## Human cytomegalovirus Protein UL16 (UL16)

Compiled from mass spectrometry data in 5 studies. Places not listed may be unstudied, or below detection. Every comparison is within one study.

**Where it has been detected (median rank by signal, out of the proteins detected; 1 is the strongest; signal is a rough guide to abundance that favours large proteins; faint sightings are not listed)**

  HFFF-TERT fibroblasts (Homo sapiens with human cytomegalovirus)	#3400 of 7300 (1 study)
  fibroblasts (Homo sapiens with human cytomegalovirus)	#3400 of 6600 (1 study)
  HFFF-TERT fibroblasts (Homo sapiens with Human betaherpesvirus 5)	#3800 of 6200 (1 study)
  fibroblasts (Homo sapiens with Human betaherpesvirus 5)	#4300 of 6900 (1 study)
  HFFF2 cells (Homo sapiens with Human betaherpesvirus 5)	#4800 of 6800 (1 study)